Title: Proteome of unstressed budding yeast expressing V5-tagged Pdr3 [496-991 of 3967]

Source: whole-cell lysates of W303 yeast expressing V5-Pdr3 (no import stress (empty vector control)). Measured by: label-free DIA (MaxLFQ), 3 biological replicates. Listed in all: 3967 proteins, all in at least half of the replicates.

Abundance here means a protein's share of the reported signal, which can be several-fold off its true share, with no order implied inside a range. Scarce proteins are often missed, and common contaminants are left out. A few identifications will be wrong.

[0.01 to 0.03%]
Alanine/arginine aminopeptidase (AAP1) [P37898]; Homocitrate dehydratase, mitochondrial (ACO2) [P39533]; Phosphoribosylaminoimidazole-succinocarboxamide synthase (ADE1) [P27616]; Adenylosuccinate synthetase (ADE12) [P80210]; Adenylosuccinate lyase (ADE13) [Q05911]; Bifunctional purine biosynthesis protein ADE16 (ADE16) [P54113]; C-1-tetrahydrofolate synthase, cytoplasmic (ADE3) [P07245]; Bifunctional purine biosynthetic protein ADE5,7 (ADE57) [P07244]; Phosphoribosylformylglycinamidine synthase (ADE6) [P38972]; NADP-dependent alcohol dehydrogenase 6 (ADH6) [Q04894]; General amino acid permease AGP1 (AGP1) [P25376]; Alanine--glyoxylate aminotransferase 1 (AGX1) [P43567]; Probable oxidoreductase AIM17 (AIM17) [P23180]; Altered inheritance rate of mitochondria protein 29 (AIM29) [P36154]; Altered inheritance of mitochondria protein 41, mitochondrial (AIM41) [Q12032]; Probable electron transfer flavoprotein subunit alpha, mitochondrial (AIM45) [Q12480]; Altered inheritance of mitochondria protein 9, mitochondrial (AIM9) [P40053]; Actin-interacting protein 1 (AIP1) [P46680]; Aldehyde dehydrogenase [NAD(P)+] 2 (ALD3) [P54114]; Aldehyde dehydrogenase 5, mitochondrial (ALD5) [P40047]; D-arabinono-1,4-lactone oxidase (ALO1) [P54783]; Mannan polymerase II complex ANP1 subunit (ANP1) [P32629].
Aminopeptidase 2, mitochondrial (APE2) [P32454]; Adenine phosphoribosyltransferase 1 (APT1) [P49435]; tRNA-aminoacylation cofactor ARC1 (ARC1) [P46672]; Actin-related protein 2/3 complex subunit 3 (ARC18) [Q05933]; Actin-related protein 2/3 complex subunit 2 (ARC35) [P53731]; Actin-related protein 2/3 complex subunit 1 (ARC40) [P38328]; Protein ARG5,6, mitochondrial (ARG5,6) [Q01217]; Arginine biosynthesis bifunctional protein ArgJ, mitochondrial (ARG7) [Q04728]; Acetylornithine aminotransferase, mitochondrial (ARG8) [P18544]; Chorismate mutase (ARO7) [P32178]; Aromatic amino acid aminotransferase 2 (ARO9) [P38840]; Actin-related protein 2 (ARP2) [P32381]; Actin-related protein 3 (ARP3) [P47117]; Probable metalloprotease ARX1 (ARX1) [Q03862]; Activator of stress genes 1 (ASG1) [P40467]; Protein ATP11, mitochondrial (ATP11) [P32453]; ATP synthase subunit epsilon, mitochondrial (ATP15) [P21306]; ATP synthase subunit J, mitochondrial (ATP18) [P81450]; NADPH-dependent 1-acyldihydroxyacetone phosphate reductase (AYR1) [P40471]; Myosin tail region-interacting protein MTI1 (BBC1) [P47068]; (R,R)-butanediol dehydrogenase (BDH1) [P39714]; Glucan 1,3-beta-glucosidase (BGL2) [P15703].
Cytochrome b mRNA maturase bI3 (BI3) [Q9ZZW7]; Adenosylmethionine-8-amino-7-oxononanoate aminotransferase (BIO3) [P50277]; Dethiobiotin synthetase (BIO4) [P53630]; 3-hydroxyanthranilate 3,4-dioxygenase (BNA1) [P47096]; Ribosome biogenesis protein BRX1 (BRX1) [Q08235]; Bud site selection protein 14 (BUD14) [P27637]; Bud site selection protein 6 (BUD6) [P41697]; Arginase (CAR1) [P00812]; Ornithine aminotransferase (CAR2) [P07991]; Carnitine O-acetyltransferase, mitochondrial (CAT2) [P32796]; Centromere-binding protein 1 (CBF1) [P17106]; Protein CBP3, mitochondrial (CBP3) [P21560]; NADH-cytochrome b5 reductase 1 (CBR1) [P38626]; Cytochrome c peroxidase, mitochondrial (CCP1) [P00431]; T-complex protein 1 subunit beta (CCT2) [P39076]; T-complex protein 1 subunit gamma (CCT3) [P39077]; T-complex protein 1 subunit delta (CCT4) [P39078]; T-complex protein 1 subunit zeta (CCT6) [P39079]; T-complex protein 1 subunit eta (CCT7) [P42943]; T-complex protein 1 subunit theta (CCT8) [P47079]; Cell division control protein 10 (CDC10) [P25342]; Cyclin-dependent kinase 1 (CDC28) [P00546].
Cell division control protein 3 (CDC3) [P32457]; Phosphatidate cytidylyltransferase (CDS1) [P38221]; Clathrin heavy chain (CHC1) [P22137]; CDP-diacylglycerol--serine O-phosphatidyltransferase (CHO1) [P08456]; Histone H2A.Z-specific chaperone CHZ1 (CHZ1) [P40019]; Proteasome-interacting protein CIC1 (CIC1) [P38779]; Probable electron transfer flavoprotein subunit beta (CIR1) [P42940]; Probable electron transfer flavoprotein-ubiquinone oxidoreductase, mitochondrial (CIR2) [Q08822]; Citrate synthase, peroxisomal (CIT2) [P08679]; Cyclin-dependent kinases regulatory subunit (CKS1) [P20486]; Clathrin light chain (CLC1) [P17891]; mRNA cleavage and polyadenylation factor CLP1 (CLP1) [Q08685]; Clustered mitochondria protein 1 (CLU1) [Q03690]; Coatomer subunit alpha (COP1) [P53622]; 2-methoxy-6-polyprenyl-1,4-benzoquinol methylase, mitochondrial (COQ5) [P49017]; Cytochrome c oxidase subunit 12, mitochondrial (COX12) [Q01519]; Cytochrome c oxidase subunit 2 (COX2) [P00410]; Cytochrome c oxidase subunit 26, mitochondrial (COX26) [Q2V2P9]; Cytochrome c oxidase subunit 9, mitochondrial (COX9) [P07255]; Carbamoyl phosphate synthase arginine-specific small chain (CPA1) [P07258]; Peptidyl-prolyl cis-trans isomerase D (CPR5) [P35176]; Coronin-like protein (CRN1) [Q06440].
Catalase T (CTT1) [P06115]; Cu(2+) suppressing and bleomycin sensitive protein 1 (CUB1) [Q08977]; Ubiquitin-binding protein CUE5 (CUE5) [Q08412]; Cytochrome b5 (CYB5) [P40312]; Holocytochrome-c synthase (CYC3) [P06182]; Dihydroxyacetone kinase 1 (DAK1) [P54838]; ATP-dependent RNA helicase DBP2 (DBP2) [P24783]; ATP-dependent RNA helicase DBP3 (DBP3) [P20447]; m7GpppX diphosphatase (DCS1) [Q06151]; Inactive diphosphatase DCS2 (DCS2) [Q12123]; Stress protein DDR48 (DDR48) [P18899]; RNA polymerase II degradation factor 1 (DEF1) [P35732]; ATP-dependent RNA helicase DHH1 (DHH1) [P39517]; Serine--tRNA ligase, mitochondrial (DIA4) [P38705]; Exosome complex exonuclease DIS3 (DIS3) [Q08162]; D-lactate dehydrogenase [cytochrome] 1, mitochondrial (DLD1) [P32891]; D-2-hydroxyglutarate--pyruvate transhydrogenase DLD2 (DLD2) [P46681]; D-2-hydroxyglutarate--pyruvate transhydrogenase DLD3 (DLD3) [P39976]; Dynamin-related protein DNM1 (DNM1) [P54861]; 2-deoxyglucose-6-phosphate phosphatase 2 (DOG2) [P38773]; Diphthine methyl ester synthase (DPH5) [P32469]; Ubiquitin domain-containing protein DSK2 (DSK2) [P48510].
Deoxyuridine 5'-triphosphate nucleotidohydrolase (DUT1) [P33317]; Deoxyhypusine synthase (DYS1) [P38791]; Heat shock protein SSC3, mitochondrial (ECM10) [P39987]; EH domain-containing and endocytosis protein 1 (EDE1) [P34216]; Fatty acid elongase 3 (ELO3) [P40319]; Putative glucokinase-2 (EMI2) [Q04409]; Endosomal protein P24B (EMP24) [P32803]; Protein EMP47 (EMP47) [P43555]; Actin cytoskeleton-regulatory complex protein END3 (END3) [P39013]; Epsin-3 (ENT3) [P47160]; Squalene epoxidase ERG1 (ERG1) [P32476]; Lanosterol 14-alpha demethylase CYP51 (ERG11) [P10614]; C-8 sterol isomerase ERG2 (ERG2) [P32352]; Sterol-4-alpha-carboxylate 3-dehydrogenase ERG26, decarboxylating (ERG26) [P53199]; 3-keto-steroid reductase ERG27 (ERG27) [Q12452]; Ergosterol biosynthetic protein 28 (ERG28) [P40030]; Delta(7)-sterol 5(6)-desaturase ERG3 (ERG3) [P32353]; Endoplasmic oxidoreductin-1 (ERO1) [Q03103]; Protein ERP4 (ERP4) [Q12450]; Endoplasmic reticulum vesicle protein 25 (ERV25) [P54837]; ER-derived vesicles protein ERV29 (ERV29) [P53337]; Glucan 1,3-beta-glucosidase I/II (EXG1) [P23776].
Long-chain-fatty-acid--CoA ligase 4 (FAA4) [P47912]; Cytosine deaminase (FCY1) [Q12178]; Hsp70 nucleotide exchange factor FES1 (FES1) [P38260]; 1,3-beta-glucan synthase component FKS1 (FKS1) [P38631]; Protein FMP52, mitochondrial (FMP52) [P40008]; GTP cyclohydrolase 1 (FOL2) [P51601]; Fumarate reductase 1 (FRD1) [P32614]; Family of serine hydrolases 1 (FSH1) [P38777]; 1,3-beta-glucanosyltransferase GAS5 (GAS5) [Q08193]; Eukaryotic translation initiation factor 2 subunit gamma (GCD11) [P32481]; eIF-2-alpha kinase activator GCN1 (GCN1) [P33892]; Protein GCN20 (GCN20) [P43535]; Glycine cleavage system H protein, mitochondrial (GCV3) [P39726]; Rab GDP-dissociation inhibitor (GDI1) [P39958]; Golgi to ER traffic protein 4 (GET4) [Q12125]; Glutamine--fructose-6-phosphate aminotransferase [isomerizing] (GFA1) [P14742]; ADP-ribosylation factor-binding protein GGA1 (GGA1) [Q06336]; ADP-ribosylation factor-binding protein GGA2 (GGA2) [P38817]; Mitochondrial GTP/GDP carrier protein 1 (GGC1) [P38988]; Prefoldin subunit 4 (GIM3) [P53900]; Transcriptional activator/repressor GIS1 (GIS1) [Q03833]; 1,4-alpha-glucan-branching enzyme (GLC3) [P32775].
Protein GLC8 (GLC8) [P41818]; Glutamine--tRNA ligase (GLN4) [P13188]; Hydroxyacylglutathione hydrolase, cytoplasmic isozyme (GLO2) [Q05584]; Hydroxyacylglutathione hydrolase, mitochondrial (GLO4) [Q12320]; Glutathione reductase (GLR1) [P41921]; 6-phosphogluconate dehydrogenase, decarboxylating 2 (GND2) [P53319]; Glyoxylate reductase 1 (GOR1) [P53839]; Glycerol-3-phosphate dehydrogenase [NAD(+)] 2, mitochondrial (GPD2) [P41911]; Glycogen phosphorylase (GPH1) [P06738]; Glycerol-3-phosphate O-acyltransferase 2 (GPT2) [P36148]; NADPH-dependent methylglyoxal reductase GRE2 (GRE2) [Q12068]; Monothiol glutaredoxin-4 (GRX4) [P32642]; Monothiol glutaredoxin-5, mitochondrial (GRX5) [Q02784]; Glucose-signaling factor 2 (GSF2) [Q04697]; Glutathione S-transferase 1 (GTT1) [P40582]; Inosine triphosphate pyrophosphatase (HAM1) [P47119]; Hsp90 co-chaperone HCH1 (HCH1) [P53834]; Eukaryotic translation initiation factor 3 subunit J (HCR1) [Q05775]; 5-aminolevulinate synthase, mitochondrial (HEM1) [P09950]; Uroporphyrinogen decarboxylase (HEM12) [P32347]; Ferrochelatase, mitochondrial (HEM15) [P16622]; Delta-aminolevulinic acid dehydratase (HEM2) [P05373].
Fatty aldehyde dehydrogenase HFD1 (HFD1) [Q04458]; ATP phosphoribosyltransferase (HIS1) [P00498]; Histidine biosynthesis trifunctional protein (HIS4) [P00815]; Histidinol-phosphate aminotransferase (HIS5) [P07172]; Imidazole glycerol phosphate synthase hisHF (HIS7) [P33734]; Protein HMF1 (HMF1) [P40037]; Protein arginine N-methyltransferase 1 (HMT1) [P38074]; Adenosine 5'-monophosphoramidase HNT1 (HNT1) [Q04344]; Heat shock protein 42 (HSP42) [Q12329]; Probable glucose transporter HXT5 (HXT5) [P38695]; Mitochondrial 2-methylisocitrate lyase ICL2 (ICL2) [Q12031]; Very-long-chain 3-oxoacyl-CoA reductase (IFA38) [P38286]; Threonine dehydratase, mitochondrial (ILV1) [P00927]; Polyphosphatidylinositol phosphatase INP53 (INP53) [Q12271]; Benzil reductase ((S)-benzoin forming) IRC24 (IRC24) [P40580]; Protein ISD11 (ISD11) [Q6Q560]; Importin subunit beta-1 (KAP95) [Q06142]; Beta-glucan synthesis-associated protein KRE6 (KRE6) [P32486]; Lysine--tRNA ligase, cytoplasmic (KRS1) [P15180]; Mannosyltransferase KTR6 (KTR6) [P54070]; La protein homolog (LHP1) [P33399]; Protein LSO2 (LSO2) [Q3E772].
NAD-dependent malic enzyme, mitochondrial (MAE1) [P36013]; DNA-3-methyladenine glycosylase (MAG1) [P22134]; Mitochondrial-processing peptidase subunit beta (MAS1) [P10507]; Protein kinase MCK1 (MCK1) [P21965]; Signal transduction protein MDG1 (MDG1) [P53885]; Malate dehydrogenase, peroxisomal (MDH3) [P32419]; Mitochondrial distribution and morphology protein 38 (MDM38) [Q08179]; Elongation factor G, mitochondrial (MEF1) [P25039]; Methionine--tRNA ligase, cytoplasmic (MES1) [P00958]; Methylenetetrahydrofolate reductase 2 (MET13) [P53128]; THO complex subunit MFT1 (MFT1) [P33441]; GrpE protein homolog, mitochondrial (MGE1) [P38523]; Mitochondrial genome maintenance protein MGM101 (MGM101) [P32787]; Mitochondrial intermembrane space import and assembly protein 40 (MIA40) [P36046]; MICOS complex subunit MIC12 (MIC12) [P38341]; MICOS complex subunit MIC19 (MIC19) [P43594]; MICOS subunit MIC26 (MIC26) [P50087]; MICOS complex subunit MIC60 (MIC60) [P36112]; Mitochondrial intermembrane space cysteine motif-containing protein MIX23 (MIX23) [P38162]; Myosin light chain 1 (MLC1) [P53141]; Protein MLP1 (MLP1) [Q02455]; Malate synthase 1 (MLS1) [P30952].
Mannan polymerase complexes subunit MNN9 (MNN9) [P39107]; Large ribosomal subunit protein bL12m (MNP1) [P53163]; Protein disulfide isomerase MPD2 (MPD2) [Q99316]; Mitochondrial peculiar membrane protein 1 (MPM1) [P40364]; RNA-binding protein MRN1 (MRN1) [Q08925]; Small ribosomal subunit protein mS43 (MRP1) [P10662]; Large ribosomal subunit protein bL27m (MRP7) [P12687]; Large ribosomal subunit protein mL50 (MRPL13) [Q02204]; Large ribosomal subunit protein mL46 (MRPL17) [P36528]; Large ribosomal subunit protein mL44 (MRPL3) [P36516]; Large ribosomal subunit protein mL38 (MRPL35) [Q06678]; Large ribosomal subunit protein uL24m (MRPL40) [P36534]; Small ribosomal subunit protein uS15m (MRPS28) [P21771]; Small ribosomal subunit protein mS45 (MRPS35) [P53292]; Ribosome assembly factor MRT4 (MRT4) [P33201]; Meiotic sister chromatid recombination protein 1 (MSC1) [Q03104]; Meiotic sister-chromatid recombination protein 6, mitochondrial (MSC6) [Q08818]; Phenylalanine--tRNA ligase, mitochondrial (MSF1) [P08425]; ATP-dependent RNA helicase MSS116, mitochondrial (MSS116) [P15424]; Maintenance of telomere capping protein 1 (MTC1) [P47018]; Diphosphomevalonate decarboxylase (MVD1) [P32377]; Sorting nexin MVP1 (MVP1) [P40959].
Myosin-2 (MYO2) [P19524]; Multisite-specific tRNA:(cytosine-C(5))-methyltransferase (NCL1) [P38205]; NADPH--cytochrome P450 reductase (NCP1) [P16603]; Nucleoporin NDC1 (NDC1) [P32500]; [NU+] prion formation protein 1 (NEW1) [Q08972]; Cysteine desulfurase, mitochondrial (NFS1) [P25374]; NifU-like protein, mitochondrial (NFU1) [P32860]; NGG1-interacting factor 3 (NIF3) [P53081]; Eukaryotic translation initiation factor 3 subunit C (NIP1) [P32497]; rRNA 2'-O-methyltransferase fibrillarin (NOP1) [P15646]; Nucleolar protein 58 (NOP58) [Q12499]; Nicotinate phosphoribosyltransferase (NPT1) [P39683]; Transaldolase NQM1 (NQM1) [P53228]; Nuclear localization sequence-binding protein (NSR1) [P27476]; Nuclear migration protein NUM1 (NUM1) [Q00402]; Nucleoporin NUP188 (NUP188) [P52593]; Nucleoporin NUP2 (NUP2) [P32499]; Mediator of RNA polymerase II transcription subunit 5 (NUT1) [P53114]; Mitochondrial oxaloacetate transport protein (OAC1) [P32332]; Mitochondrial 2-oxodicarboxylate carrier 1 (ODC1) [Q03028]; Acyl-CoA desaturase 1 (OLE1) [P21147]; NADPH dehydrogenase 2 (OYE2) [Q03558].
Mitochondrial import inner membrane translocase subunit TIM16 (PAM16) [P42949]; Presequence translocated-associated motor subunit PAM17, mitochondrial (PAM17) [P36147]; PAB1-binding protein 1 (PBP1) [P53297]; Phosphoenolpyruvate carboxykinase (ATP) (PCK1) [P10963]; Oxalate--CoA ligase (PCS60) [P38137]; Probable 2-methylcitrate dehydratase (PDH1) [Q12428]; Phosphatidylinositol transfer protein PDR16 (PDR16) [P53860]; Pleiotropic ABC efflux transporter of multiple drugs (PDR5) [P33302]; Pyruvate dehydrogenase complex protein X component, mitochondrial (PDX1) [P16451]; Peroxisomal membrane protein PMP27 (PEX11) [Q12462]; Prohibitin-1 (PHB1) [P40961]; Prohibitin-2 (PHB2) [P50085]; 4-nitrophenylphosphatase (PHO13) [P19881]; Lon protease homolog, mitochondrial (PIM1) [P36775]; Lysophospholipase 1 (PLB1) [P39105]; Dolichyl-phosphate-mannose--protein mannosyltransferase 1 (PMT1) [P33775]; Probable phosphoglycerate mutase PMU1 (PMU1) [P36069]; Pore membrane protein of 33 kDa (POM33) [Q12164]; Carboxypeptidase Y (PRC1) [P00729]; Probable proteasome subunit alpha type-7 (PRE10) [P21242]; Proteasome subunit beta type-5 (PRE2) [P30656]; Proteasome subunit beta type-1 (PRE3) [P38624].
Proteasome subunit beta type-7 (PRE4) [P30657]; Proteasome subunit alpha type-6 (PRE5) [P40302]; Proteasome subunit alpha type-4 (PRE6) [P40303]; Proteasome subunit beta type-6 (PRE7) [P23724]; Proteasome subunit alpha type-2 (PRE8) [P23639]; Proteasome subunit alpha type-3 (PRE9) [P23638]; Ribose-phosphate pyrophosphokinase 1 (PRS1) [P32895]; Ribose-phosphate pyrophosphokinase 3 (PRS3) [P38689]; Ribose-phosphate pyrophosphokinase 5 (PRS5) [Q12265]; Cell wall mannoprotein PST1 (PST1) [Q12355]; Protein phosphatase 2C homolog 2 (PTC2) [P39966]; mRNA-binding protein PUF3 (PUF3) [Q07807]; Proteasome subunit beta type-2 (PUP1) [P25043]; Proteasome subunit alpha type-5 (PUP2) [P32379]; tRNA pseudouridine synthase 1 (PUS1) [Q12211]; Delta-1-pyrroline-5-carboxylate dehydrogenase, mitochondrial (PUT2) [P07275]; Cytochrome b-c1 complex subunit 6, mitochondrial (QCR6) [P00127]; Cytochrome b-c1 complex subunit 8, mitochondrial (QCR8) [P08525]; Glutamine-dependent NAD(+) synthetase (QNS1) [P38795]; UDP-N-acetylglucosamine pyrophosphorylase (QRI1) [P43123]; UV excision repair protein RAD23 (RAD23) [P32628]; DNA-binding protein RAP1 (RAP1) [P11938].
Ras-like protein 2 (RAS2) [P01120]; Tubulin-specific chaperone A (RBL2) [P48606]; Respiratory supercomplex factor 2, mitochondrial (RCF2) [P53721]; Rho GDP-dissociation inhibitor (RDI1) [Q12434]; DNA-binding protein REB1 (REB1) [P21538]; Regulation of enolase protein 1 (REE1) [P40893]; Coatomer subunit delta (RET2) [P43621]; GTP-binding protein RHO3 (RHO3) [Q00245]; 3,4-dihydroxy-2-butanone 4-phosphate synthase (RIB3) [Q99258]; Cytochrome b-c1 complex subunit Rieske, mitochondrial (RIP1) [P08067]; Translation initiation factor RLI1 (RLI1) [Q03195]; [PIN+] prion protein RNQ1 (RNQ1) [P25367]; DNA-directed RNA polymerase I subunit RPA12 (RPA12) [P32529]; DNA-directed RNA polymerase I subunit RPA190 (RPA190) [P10964]; DNA-directed RNA polymerase II subunit RPB11 (RPB11) [P38902]; DNA-directed RNA polymerase II subunit RPB2 (RPB2) [P08518]; DNA-directed RNA polymerases I, II, and III subunit RPABC4 (RPC10) [P40422]; DNA-directed RNA polymerases I and III subunit RPAC1 (RPC40) [P07703]; Ribulose-phosphate 3-epimerase (RPE1) [P46969]; 26S proteasome regulatory subunit RPN1 (RPN1) [P38764]; 26S proteasome regulatory subunit RPN10 (RPN10) [P38886]; Ubiquitin carboxyl-terminal hydrolase RPN11 (RPN11) [P43588].
26S proteasome regulatory subunit RPN12 (RPN12) [P32496]; 26S proteasome regulatory subunit RPN2 (RPN2) [P32565]; 26S proteasome regulatory subunit RPN3 (RPN3) [P40016]; 26S proteasome regulatory subunit RPN5 (RPN5) [Q12250]; 26S proteasome regulatory subunit RPN7 (RPN7) [Q06103]; 26S proteasome regulatory subunit RPN8 (RPN8) [Q08723]; 26S proteasome regulatory subunit RPN9 (RPN9) [Q04062]; DNA-directed RNA polymerase II subunit RPB1 (RPO21) [P04050]; DNA-directed RNA polymerases I, II, and III subunit RPABC2 (RPO26) [P20435]; 26S proteasome regulatory subunit 4 homolog (RPT2) [P40327]; 26S proteasome regulatory subunit 6B homolog (RPT3) [P33298]; 26S proteasome subunit RPT4 (RPT4) [P53549]; 26S proteasome regulatory subunit 6A (RPT5) [P33297]; Ribosomal RNA-processing protein 14 (RRP14) [P36080]; Chromatin structure-remodeling complex protein RSC8 (RSC8) [P43609]; Small ribosomal subunit protein mS35 (RSM24) [Q03976]; Small ribosomal subunit protein mS23 (RSM25) [P40496]; Small ribosomal subunit protein uS7m (RSM7) [P47150]; E3 ubiquitin-protein ligase RSP5 (RSP5) [P39940]; Retrograde regulation protein 2 (RTG2) [P32608]; RuvB-like protein 2 (RVB2) [Q12464]; Reduced viability upon starvation protein 167 (RVS167) [P39743].
Phosphatidylinositol-3-phosphatase SAC1 (SAC1) [P32368]; Homocysteine S-methyltransferase 2 (SAM4) [Q08985]; Protein transport protein SBH2 (SBH2) [P52871]; Proteasome subunit alpha type-1 (SCL1) [P21243]; Vesicle-associated membrane protein-associated protein SCS2 (SCS2) [P40075]; Ceramide very long chain fatty acid hydroxylase SCS7 (SCS7) [Q03529]; Succinate dehydrogenase [ubiquinone] cytochrome b subunit, mitochondrial (SDH3) [P33421]; Succinate dehydrogenase [ubiquinone] cytochrome b small subunit, mitochondrial (SDH4) [P37298]; Alpha-soluble NSF attachment protein (SEC17) [P32602]; Vesicular-fusion protein SEC18 (SEC18) [P18759]; Rab guanine nucleotide exchange factor SEC2 (SEC2) [P17065]; Coatomer subunit gamma (SEC21) [P32074]; Coatomer subunit beta (SEC26) [P41810]; Coatomer subunit beta' (SEC27) [P41811]; Protein transport protein SEC31 (SEC31) [P38968]; Protein transport protein SEC61 (SEC61) [P32915]; Protein translocation protein SEC63 (SEC63) [P14906]; Protein SEY1 (SEY1) [Q99287]; S-(hydroxymethyl)glutathione dehydrogenase (SFA1) [P32771]; Protein arginine N-methyltransferase SFM1 (SFM1) [Q12314]; Sedoheptulose 1,7-bisphosphatase (SHB17) [P36136]; UBX domain-containing protein 1 (SHP1) [P34223].
1-acyl-sn-glycerol-3-phosphate acyltransferase (SLC1) [P33333]; Cell wall assembly regulator SMI1 (SMI1) [P32566]; Vacuolar-sorting protein SNF7 (SNF7) [P39929]; 13 kDa ribonucleoprotein-associated protein (SNU13) [P39990]; Pyridoxal 5'-phosphate synthase subunit SNZ1 (SNZ1) [Q03148]; 6-phosphogluconolactonase 3 (SOL3) [P38858]; Endoplasmic reticulum transmembrane helix translocase (SPF1) [P39986]; FACT complex subunit SPT16 (SPT16) [P32558]; RNA-binding protein SRO9 (SRO9) [P25567]; Importin subunit alpha (SRP1) [Q02821]; Signal recognition particle receptor subunit alpha homolog (SRP101) [P32916]; Signal recognition particle subunit SRP21 (SRP21) [P32342]; Adenylyl cyclase-associated protein (SRV2) [P17555]; Ribosome-associated molecular chaperone SSB2 (SSB2) [P40150]; Protein SSO1 (SSO1) [P32867]; Protein SSP120 (SSP120) [P39931]; Iron-sulfur cluster biogenesis chaperone, mitochondrial (SSQ1) [Q05931]; A-factor-processing enzyme (STE23) [Q06010]; CAAX prenyl protease 1 (STE24) [P47154]; Phosphatidylinositol 4-kinase STT4 (STT4) [P37297]; Invertase 2 (SUC2) [P00724]; Eukaryotic translation initiation factor eIF-1 (SUI1) [P32911].
Eukaryotic peptide chain release factor GTP-binding subunit (SUP35) [P05453]; Eukaryotic peptide chain release factor subunit 1 (SUP45) [P12385]; Styryl dye vacuolar localization protein 3 (SVL3) [Q03088]; Importin beta SMX1 (SXM1) [Q04175]; Transcription initiation factor TFIID subunit 14 (TAF14) [P35189]; T-complex protein 1 subunit alpha (TCP1) [P12612]; Probable ATP-dependent kinase TDA10 (TDA10) [P42938]; Protein TED1 (TED1) [P40533]; Peroxisomal acyl-coenzyme A thioester hydrolase 1 (TES1) [P41903]; Transcription factor tau 95 kDa subunit (TFC1) [P32367]; Protein THO1 (THO1) [P40040]; Eukaryotic translation initiation factor 1A (TIF11) [P38912]; Eukaryotic translation initiation factor 3 subunit I (TIF34) [P40217]; Eukaryotic initiation factor 4F subunit p150 (TIF4631) [P39935]; Eukaryotic translation initiation factor 5 (TIF5) [P38431]; Mitochondrial import inner membrane translocase subunit TIM10 (TIM10) [P87108]; ATP synthase subunit e, mitochondrial (TIM11) [P81449]; Mitochondrial import inner membrane translocase subunit TIM50 (TIM50) [Q02776]; Mitochondrial import inner membrane translocase subunit TIM9 (TIM9) [O74700]; Transketolase 2 (TKL2) [P33315]; Translation machinery-associated protein 7 (TMA7) [Q3E764]; Mitochondrial import receptor subunit TOM20 (TOM20) [P35180].
Mitochondrial import receptor subunit TOM40 (TOM40) [P23644]; Protein phosphatase PP2A regulatory subunit A (TPD3) [P31383]; Tropomyosin-2 (TPM2) [P40414]; Trehalose-phosphatase (TPS2) [P31688]; Trehalose synthase complex regulatory subunit TPS3 (TPS3) [P38426]; Anthranilate synthase component 1 (TRP2) [P00899]; Multifunctional tryptophan biosynthesis protein (TRP3) [P00937]; Very-long-chain enoyl-CoA reductase (TSC13) [Q99190]; Trehalose synthase complex regulatory subunit TSL1 (TSL1) [P38427]; Tubulin alpha-1 chain (TUB1) [P09733]; Tubulin beta chain (TUB2) [P02557]; Tubulin alpha-3 chain (TUB3) [P09734]; General transcriptional corepressor TUP1 (TUP1) [P16649]; Transposon Ty2-C Gag-Pol polyprotein (TY2B-C/TY2B-GR1) [P25384]; Ubiquitin-activating enzyme E1 1 (UBA1) [P22515]; Ubiquitin-conjugating enzyme E2 1 (UBC1) [P21734]; Ubiquitin-conjugating enzyme E2 13 (UBC13) [P52490]; Ubiquitin-conjugating enzyme E2-16 kDa (UBC5) [P15732]; Ubiquitin carboxyl-terminal hydrolase 6 (UBP6) [P43593]; 4-aminobutyrate aminotransferase (UGA1) [P17649]; Dihydroorotase (URA4) [P20051]; Uridylate kinase (URA6) [P15700].
CTP synthase 1 (URA7) [P28274]; U1 SNP1-associating protein 1 (USA1) [Q03714]; Probable secreted beta-glucosidase UTH1 (UTH1) [P36135]; U3 small nucleolar RNA-associated protein 6 (UTP6) [Q02354]; Congo red hypersensitive protein 2 (UTR2) [P32623]; Valine--tRNA ligase, mitochondrial (VAS1) [P07806]; Vitamin H transporter (VHT1) [P53241]; V-type proton ATPase subunit d (VMA6) [P32366]; V-type proton ATPase subunit D (VMA8) [P32610]; V-type proton ATPase subunit a, vacuolar isoform (VPH1) [P32563]; Vacuolar protein sorting-associated protein 1 (VPS1) [P21576]; Tryptophan--tRNA ligase, cytoplasmic (WRS1) [Q12109]; Xanthine phosphoribosyltransferase 1 (XPT1) [P47165]; 5'-3' exoribonuclease 1 (XRN1) [P22147]; Ankyrin repeat-containing protein YAR1 (YAR1) [P46683]; CDC25-like phosphatase YCH1 (YCH1) [P42937]; Ankyrin repeat-containing protein YCR051W (YCR051W) [P25631]; Putative carboxymethylenebutenolidase (YDL086W) [Q07505]; 4-hydroxy-4-methyl-2-oxoglutarate aldolase (YER010C) [P40011]; MYG1 protein YER156C (YER156C) [P40093]; Endoplasmic reticulum transmembrane protein 1 (YET1) [P35723]; Endoplasmic reticulum transmembrane protein 3 (YET3) [Q07451].
Ankyrin repeat-containing protein YGL242C (YGL242C) [P53066]; Eukaryotic translation initiation factor 2A (YGR054W) [P53235]; Uncharacterized protein YGR130C (YGR130C) [P53278]; Uncharacterized isomerase YHI9 (YHI9) [P38765]; Uncharacterized protein YHR033W (YHR033W) [P38690]; Uncharacterized trans-sulfuration enzyme YHR112C (YHR112C) [P38716]; LOG family protein YJL055W (YJL055W) [P47044]; Probable pseudouridine-5'-phosphatase YKL033W-A (YKL033W-A) [Q86ZR7]; Synaptobrevin homolog YKT6 (YKT6) [P36015]; Uncharacterized protein YLR179C (YLR179C) [Q06252]; Uncharacterized protein YLR257W (YLR257W) [Q06146]; Uncharacterized protein YML079W (YML079W) [Q03629]; Uncharacterized membrane protein YML131W (YML131W) [Q03102]; Large ribosomal subunit protein uL4m (YML6) [P51998]; Glucose-6-phosphate 1-epimerase (YMR099C) [Q03161]; Uncharacterized protein YMR315W (YMR315W) [Q04869]; Uncharacterized protein YNL134C (YNL134C) [P53912]; Uncharacterized protein YNL208W (YNL208W) [P40159]; UPF0674 endoplasmic reticulum membrane protein YNR021W (YNR021W) [P53723]; Uncharacterized protein YNR034W-A (YNR034W-A) [Q3E841]; Aldehyde reductase YPR1 (YPR1) [Q12458]; Putative pyridoxal reductase (YPR127W) [Q06494].
Uncharacterized protein YPR148C (YPR148C) [Q06523]; Pyridoxamine 5'-phosphate oxidase homolog (YPR172W) [Q06608]; GTP-binding protein YPT31/YPT8 (YPT31) [P38555]; GTP-binding protein YPT32/YPT11 (YPT32) [P51996]; GTP-binding protein YPT52 (YPT52) [P36018]; GTP-binding protein YPT6 (YPT6) [Q99260]; Ypt/Rab-type GTPase YPT7 (YPT7) [P32939]; Protein YRO2 (YRO2) [P38079]; ADP-ribose pyrophosphatase (YSA1) [Q01976]; Zinc finger chaperone ZPR1 (ZPR1) [P53303]; Zinc-regulated transporter 1 (ZRT1) [P32804]; Probable quinone oxidoreductase (ZTA1) [P38230].